== Homo sapiens MLH1 (DNA mismatch repair protein Mlh1) (entries 1 to 253 of 507) ==

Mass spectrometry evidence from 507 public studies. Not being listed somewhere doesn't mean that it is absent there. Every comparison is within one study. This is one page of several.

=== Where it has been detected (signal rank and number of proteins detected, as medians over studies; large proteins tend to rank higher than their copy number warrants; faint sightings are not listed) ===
embryoid bodies	no. 890 of 7200 (1 study)
RC-K8 cells	no. 1000 of 7800 (1 study)
CHP-212 cells	no. 520 of 1900 (1 study)
OCI-Ly1 cells	no. 1300 of 7900 (1 study)
TIG-3 cells	no. 1200 of 6700 (1 study)
LP-1 cells	no. 1400 of 8100 (1 study)
KBM-7 cells	no. 1400 of 7500 (1 study)
NCI-H1568 cells	no. 1500 of 7200 (1 study)
OPM-2 cells	no. 1700 of 8100 (1 study)
renal proximal tubular epithelial cells (Homo sapiens with BK polyomavirus)	no. 1600 of 7500 (1 study)
renal proximal tubular epithelial cells	no. 1700 of 7500 (1 study)
OECM-1 cells	no. 1600 of 6700 (1 study)
lymphoma cell lines	no. 2000 of 9100 (1 study)
Ramos cells	no. 1700 of 6700 (2 studies, 1600 to 1800)
LNCaP AI cells	no. 1700 of 6700 (1 study)
A549 cells (Homo sapiens with Simian adenovirus Y25 with Severe acute respiratory syndrome coronavirus 2)	no. 1700 of 6400 (1 study)
HT-29 cells	no. 2100 of 9100 (3 studies, 1500 to 4200)
NALM-6 cells	no. 2000 of 8100 (1 study)
K029A cells	no. 1800 of 6600 (1 study)
glioblastoma cells	no. 1900 of 6800 (2 studies, 1100 to 2600)
Merkel cell carcinoma xenograft tumor (Homo sapiens with Mus musculus)	no. 2300 of 11000 (1 study)
iPSC-derived midbrain progenitor cells	no. 1900 of 6700 (1 study)
Mast97 cells	no. 2100 of 8700 (1 study)
T-ALL cells	no. 2000 of 7500 (1 study)
imBMEP-A cells	no. 1400 of 3500 (1 study)
HFFF-TERT fibroblasts (Homo sapiens with human cytomegalovirus)	no. 2000 of 7300 (1 study)
prostate tumor orthograft (Homo sapiens with Mus musculus)	no. 1300 of 3000 (1 study)
cultured breast cell line	no. 2000 of 6900 (1 study)
stem cell-derived cerebral organoids	no. 1800 of 5600 (1 study)
LS1034 cells	no. 2100 of 7900 (1 study)
T2 cells	no. 1600 of 4700 (1 study)
transplanted colon organoids	no. 2000 of 6700 (1 study)
KYSE-270 cells	no. 2200 of 8300 (1 study)
MelJuSo cells	no. 2000 of 6700 (1 study)
embryonic stem cells	no. 2100 of 7200 (5 studies, 1100 to 3900)
LM2 cells	no. 2100 of 7400 (1 study)
MAST109 cells	no. 2300 of 8700 (1 study)
OVCAR-8 cells	no. 2000 of 6600 (1 study)
MEL202 R625G-DEG cells	no. 2200 of 7900 (1 study)
CHME3 cells	no. 1500 of 3800 (1 study)
U2OS cells	no. 2000 of 6500 (14 studies, middle half 1700 to 2400)
JeKo-1 cells	no. 1900 of 5500 (1 study)
NB1 cells	no. 2300 of 8300 (2 studies, 1500 to 3100)
neural stem cells	no. 2300 of 8400 (2 studies, 2300 to 2400)
HEK293 Flp-In cells	no. 2400 of 8400 (1 study)
urothelial cells	no. 2300 of 7500 (1 study)
induced pluripotent stem cells	no. 2300 of 7700 (14 studies, middle half 1700 to 2900)
HAP1 cells	no. 2200 of 7100 (10 studies, middle half 1900 to 2700)
U1 cells (Homo sapiens with Human immunodeficiency virus 1)	no. 2100 of 6400 (1 study)
colorectal cancer organoids	no. 2100 of 6200 (1 study)
JJN-3 cells	no. 2400 of 8400 (1 study)
colon organoids	no. 2300 of 7500 (1 study)
urothelial cells (Homo sapiens with BK polyomavirus)	no. 2300 of 7500 (1 study)
PANC-1 cells	no. 2300 of 7200 (4 studies, 2000 to 3000)
KCNR cells	no. 2600 of 8700 (1 study)
iPS cells	no. 1700 of 3800 (4 studies, 1500 to 2500)
iPSC-derived cardiac cells	no. 2400 of 6800 (1 study)
cervical squamous cell carcinoma cells	no. 2300 of 6300 (1 study)
foreskin fibroblasts	no. 2400 of 7200 (1 study)
U937 cells	no. 2200 of 5800 (5 studies, 1700 to 2300)
HT-1080 cells	no. 2600 of 8200 (3 studies, 2400 to 3500)
Kasumi-1 cells	no. 1900 of 4500 (3 studies, 1200 to 2700)
pancreas	no. 2300 of 6200 (1 study)
hematopoietic stem cells	no. 1700 of 3500 (1 study)
SEM cells	no. 2600 of 8100 (1 study)
LNCaP cells	no. 2300 of 6000 (7 studies, 1400 to 3200)
VCaP cells	no. 2300 of 6300 (2 studies, 2100 to 2600)
NCI-H660 cells	no. 2900 of 9500 (1 study)
22Rv1 cells	no. 2300 of 6000 (5 studies, 1600 to 2600)
Flp-In 293 cells	no. 2600 of 7700 (1 study)
A673 cells	no. 2300 of 5900 (2 studies, 2100 to 2600)
iPSC-derived cardiomyocytes	no. 2800 of 8600 (2 studies, 2400 to 3100)
UM-UC-3 cells	no. 1900 of 4100 (2 studies, 1900 to 2000)
TEX cells	no. 2500 of 6800 (1 study)
SK-N-BE(2) cells	no. 2500 of 6600 (2 studies, 2400 to 2500)
iPSC-derived neuronal cells	no. 2700 of 7600 (1 study)
Burkitt lymphoma tumor	no. 2100 of 4900 (1 study)
BT-549 cells	no. 2600 of 7000 (3 studies, 2300 to 3300)
CD34+ hematopoietic stem/progenitor cells	no. 2600 of 7000 (1 study)
neural progenitor cells	no. 2700 of 7300 (3 studies, 1100 to 3000)
WaGa cells (Homo sapiens with Merkel cell polyomavirus)	no. 2000 of 4200 (1 study)
SH-SY5Y cells	no. 2700 of 7500 (12 studies, middle half 2200 to 3000)
SW1990 cells	no. 2600 of 7000 (1 study)
GP2d cells	no. 2500 of 6200 (1 study)
AsPC-1 cells	no. 2600 of 6700 (1 study)
A549-ACE2 cells (Homo sapiens with Severe acute respiratory syndrome coronavirus 2)	no. 2400 of 5500 (2 studies, 2100 to 2600)
HCT-15 cells	no. 2300 of 5400 (1 study)
Hs 578T cells	no. 2400 of 5500 (1 study)
retinal pigment epithelium	no. 2700 of 7100 (1 study)
cultured cancer cells	no. 3000 of 8300 (1 study)
MCF7 and T47D cells	no. 2800 of 7400 (1 study)
iPSC-derived neurons	no. 2900 of 8100 (3 studies, 1700 to 5100)
A549-hACE2 cells	no. 2700 of 6700 (1 study)
A549-hACE2 cells (Homo sapiens with Severe acute respiratory syndrome coronavirus 2)	no. 2700 of 6700 (1 study)
QBI-293 cells	no. 2800 of 7000 (1 study)
HMC3 cells	no. 3000 of 8200 (1 study)
hESC-derived organoids	no. 2800 of 7200 (1 study)
MCF-7 cells	no. 2700 of 6400 (19 studies, middle half 1800 to 3200)
Ewing sarcoma xenograft tumors (Homo sapiens with Mus musculus)	no. 2500 of 5600 (1 study)
Flp-In T-REx 293 cells	no. 3000 of 8300 (1 study)
prostate cancer cells	no. 3100 of 8400 (2 studies, 2900 to 3200)
HPAC cells	no. 2600 of 6100 (1 study)
NB4 cells	no. 2600 of 6000 (1 study)
SCC13 cells	no. 2200 of 4400 (1 study)
BLM cells	no. 3000 of 7700 (1 study)
SK-N-BE(2) cells (Homo sapiens with Human alphaherpesvirus 3)	no. 2500 of 5600 (1 study)
MDA-MB-468 cells	no. 2800 of 6700 (3 studies, 2400 to 3500)
OCI-AML3 cells	no. 2400 of 5200 (2 studies, 1900 to 2900)
H9 embryonic stem cells	no. 2300 of 4600 (1 study)
colorectal adenoma	no. 2700 of 6300 (2 studies, 1600 to 3800)
HCCLM3 cells	no. 2600 of 5800 (1 study)
HL-60 cells	no. 2500 of 5500 (4 studies, 1700 to 3000)
EA.hy926 cells	no. 3000 of 7900 (2 studies, 2600 to 3500)
SD-1 cells	no. 2600 of 5700 (1 study)
skin tumor	no. 2800 of 6500 (1 study)
K562 cells	no. 2800 of 6500 (18 studies, middle half 2000 to 3400)
fibroblasts (Homo sapiens with Murine respirovirus)	no. 2900 of 7300 (1 study)
143B cells	no. 2300 of 4500 (1 study)
glioma stem cells	no. 3200 of 8500 (2 studies, 2300 to 4000)
heart left ventricle	no. 2600 of 5500 (1 study)
hTERT RPE-1 cells	no. 3100 of 7800 (2 studies, 2800 to 3300)
A549 cells (Homo sapiens with Human adenovirus C serotype 5)	no. 2600 of 5600 (1 study)
A-498 cells	no. 3000 of 7400 (1 study)
JHOC-5 cells	no. 2900 of 6900 (2 studies, 2700 to 3000)
melanoma	no. 3000 of 7400 (2 studies, 2300 to 3600)
1321N1 cells	no. 3600 of 11000 (1 study)
SCaBER cells	no. 2600 of 5400 (1 study)
MDA-MB-231 cells	no. 2800 of 6300 (16 studies, middle half 2100 to 3300)
A549 cells	no. 2900 of 6700 (18 studies, middle half 2100 to 3100)
SK-BR-3 cells	no. 2600 of 5700 (2 studies, 2200 to 3000)
A549 cells (Homo sapiens with Influenza A virus)	no. 3000 of 7100 (4 studies, 2800 to 5000)
Jurkat cells	no. 2900 of 6800 (11 studies, middle half 1800 to 3200)
KG-1 cells	no. 2700 of 6000 (1 study)
ARPE-19 cells	no. 3200 of 8300 (1 study)
ML-2 cells	no. 2700 of 5800 (1 study)
SW480 cells	no. 3100 of 7400 (6 studies, 2300 to 3800)
NCI-H2030 cells	no. 2700 of 5600 (2 studies, 2200 to 3100)
SNU-423 cells	no. 2900 of 6600 (1 study)
mesenchymal stem cells	no. 3000 of 6900 (2 studies, 2200 to 3700)
trophectoderm-like cells	no. 3300 of 8600 (1 study)
NT2-D1 cells	no. 2500 of 4800 (1 study)
SU.86.86 cells	no. 3200 of 7900 (1 study)
Caco-2 cells (Homo sapiens with Severe acute respiratory syndrome coronavirus 2)	no. 2900 of 6300 (2 studies, 2300 to 3400)
Huh7 cells (Homo sapiens with MERS coronavirus)	no. 3000 of 6900 (1 study)
DLD-1 cells	no. 2900 of 6600 (5 studies, 1800 to 3400)
MV4-11 cells	no. 2900 of 6300 (6 studies, 1600 to 3900)
ES-2 cells	no. 2500 of 4800 (1 study)
patient-derived glioblastoma cells	no. 2300 of 4100 (1 study)
midbrain organoids	no. 2900 of 6300 (1 study)
induced neurons	no. 3200 of 7600 (3 studies, 3200 to 4700)
A431 cells	no. 3300 of 8000 (2 studies, 2900 to 3600)
C-28/I2 cells	no. 2300 of 3800 (1 study)
medulloblastoma tumor	no. 3300 of 8300 (1 study)
lentoid bodies	no. 3400 of 8700 (1 study)
MO3.13 cells	no. 2100 of 3200 (1 study)
COR-L24 cells	no. 3400 of 8500 (1 study)
GAMG cells	no. 3100 of 7000 (2 studies, 3000 to 3100)
OCI-AML5 cells	no. 2800 of 5900 (1 study)
low-grade serous ovarian cancer cells	no. 2200 of 3400 (1 study)
A549-ACE2 cells	no. 2900 of 6000 (2 studies, 1900 to 3900)
T47D cells	no. 2800 of 5700 (4 studies, 1800 to 2900)
SIG-M5 cells	no. 2900 of 5800 (1 study)
HaCaT cells	no. 3400 of 8400 (3 studies, 3400 to 3500)
U251 cells	no. 3000 of 6600 (2 studies, 2600 to 3500)
kidney tubular epithelial cells	no. 3600 of 9200 (1 study)
HFFF-TERT fibroblasts (Homo sapiens with Vaccinia virus)	no. 3100 of 6900 (2 studies, 2700 to 3600)
THP-1 cells	no. 2900 of 6100 (9 studies, middle half 2400 to 3400)
EOL-1 cells	no. 2900 of 5900 (1 study)
BT-20 cells	no. 3400 of 8100 (1 study)
SET-2 cells	no. 2900 of 5900 (1 study)
NCI-H929 cells	no. 3500 of 8500 (1 study)
HFFF-TERT fibroblasts	no. 3100 of 6900 (2 studies, 2800 to 3500)
HEL cells	no. 2800 of 5500 (1 study)
MM6 cells	no. 2900 of 5900 (1 study)
NCI-H1975 cells	no. 3400 of 7900 (1 study)
ChiPS4 cells	no. 2400 of 3900 (1 study)
Hep3B2.1-7 cells	no. 3100 of 6600 (1 study)
giant cell tumor of bone cells	no. 3200 of 7000 (1 study)
LUHMES cells	no. 2600 of 4700 (2 studies, 2600 to 2700)
HFFF-TERT fibroblasts (Homo sapiens with Human betaherpesvirus 5)	no. 3200 of 7000 (2 studies, 3000 to 3400)
RS4;11 cells	no. 2900 of 5800 (1 study)
OE33 cells	no. 2900 of 5500 (1 study)
LM3 cells	no. 2800 of 5300 (1 study)
RPMI-8226 cells	no. 3100 of 6200 (2 studies, 3000 to 3100)
HEL92.1.7 cells	no. 3000 of 5800 (1 study)
OCI-AML2 cells	no. 3000 of 6100 (1 study)
SK-MEL-239 cells	no. 2700 of 4700 (1 study)
MKL-1 cells (Homo sapiens with Merkel cell polyomavirus)	no. 2500 of 3900 (1 study)
A375 cells	no. 3100 of 6200 (9 studies, middle half 2300 to 3400)
Mono-Mac-6 cells	no. 3100 of 6000 (1 study)
medulloblastoma	no. 3500 of 7700 (2 studies, 3300 to 3700)
PLB-985 cells	no. 3100 of 5900 (1 study)
MD55A3 cells	no. 3500 of 7700 (1 study)
WM239A cells	no. 3400 of 7200 (1 study)
KG-1a cells	no. 3100 of 6000 (1 study)
A549-ACE2 cells (Homo sapiens with Severe acute respiratory syndrome-related coronavirus)	no. 2800 of 4800 (1 study)
A549 cells (Homo sapiens with Influenza B virus)	no. 2900 of 5300 (1 study)
SW1463 cells	no. 3700 of 8600 (1 study)
dermal microvascular endothelial cells	no. 3300 of 6700 (2 studies, 3000 to 3600)
Calu-3 cells	no. 3500 of 7400 (2 studies, 2600 to 4400)
Caco-2 cells	no. 3400 of 7100 (2 studies, 2300 to 4600)
HEK293A cells	no. 2700 of 4400 (1 study)
HEK293 cells	no. 3400 of 7100 (18 studies, middle half 2900 to 4200)
SK-MEL-147 cells	no. 3600 of 8000 (1 study)
SaOS-2 cells	no. 3400 of 7000 (1 study)
vertebra bone marrow	no. 3000 of 5400 (1 study)
iPSC-derived macrophages	no. 3900 of 9100 (1 study)
THP-1 macrophages (Homo sapiens with Vaccinia virus)	no. 3500 of 7200 (1 study)
MOLM-13 cells	no. 3200 of 5800 (3 studies, 2500 to 3200)
MIA PaCa-2 cells	no. 3400 of 6800 (5 studies, 2700 to 4200)
THP-1 macrophages	no. 3500 of 7100 (1 study)
HD-MB03 cells	no. 2700 of 4300 (2 studies, 2500 to 3000)
mesangial cells	no. 3400 of 6800 (1 study)
RPE1 cells	no. 2700 of 4300 (2 studies, 1800 to 3700)
H1299 cells	no. 3600 of 7500 (2 studies, 2500 to 4700)
neurons	no. 3100 of 5800 (1 study)
osteosarcoma cells	no. 3500 of 7100 (1 study)
SUM159PT cells	no. 3100 of 5600 (5 studies, 1400 to 3800)
PL-21 cells	no. 3200 of 5700 (1 study)
ERα-CALUX cells	no. 2900 of 4700 (1 study)
A375R cells	no. 3100 of 5600 (1 study)
double-positive cells	no. 3200 of 5800 (1 study)
mobilized peripheral blood CD34+ cells	no. 3800 of 8300 (1 study)
NCI-H292 cells	no. 3200 of 6000 (1 study)
NLF cells	no. 2500 of 3600 (1 study)
Panc 10.05 cells	no. 3100 of 5500 (1 study)
MOLT-4 cells	no. 3000 of 5000 (1 study)
diffuse intrinsic pontine glioma cells	no. 2700 of 4100 (1 study)
T cells	no. 2800 of 4400 (2 studies, 2200 to 3500)
SW620 cells	no. 3500 of 6800 (3 studies, 2100 to 4300)
SKM-1 cells	no. 3300 of 6000 (1 study)
luminal progenitor cells	no. 3300 of 5800 (1 study)
H460 cells	no. 3500 of 6500 (1 study)
BT-474 cells	no. 3300 of 5800 (4 studies, 2100 to 3400)
iPSC-derived neural cells	no. 3900 of 8300 (1 study)
SK-MEL-28 cells	no. 4500 of 11000 (1 study)
iPSC-derived myoblasts	no. 3300 of 5700 (1 study)
iPSC-derived cardiomyocyte differentiation culture	no. 2900 of 4400 (1 study)
MCF10A cells	no. 3700 of 7300 (4 studies, 3400 to 4200)
LX-2 cells	no. 3700 of 7300 (2 studies, 3300 to 4200)
1BR3-hTERT cells	no. 3800 of 7400 (1 study)
fibroblasts (Homo sapiens with Human betaherpesvirus 5)	no. 3600 of 6900 (1 study)
UT-7 cells	no. 3400 of 5900 (1 study)
tumor pericytes	no. 3300 of 5600 (1 study)
Calu-3 cells (Homo sapiens with Severe acute respiratory syndrome coronavirus 2)	no. 3800 of 7400 (3 studies, 2600 to 4400)
telencephalic organoids	no. 3400 of 5900 (1 study)
breast tumor	no. 2900 of 4400 (2 studies, 2700 to 3200)
bone marrow mesenchymal stem cells	no. 3700 of 7100 (1 study)
pluripotent stem cells	no. 3400 of 5600 (1 study)
umbilical vein endothelial cells	no. 3500 of 6200 (2 studies, 3000 to 4100)
ME-1 cells	no. 3400 of 5800 (1 study)
VL-17A cells	no. 3500 of 6100 (1 study)
MDA-MB-231-LM2 cells	no. 3400 of 5600 (1 study)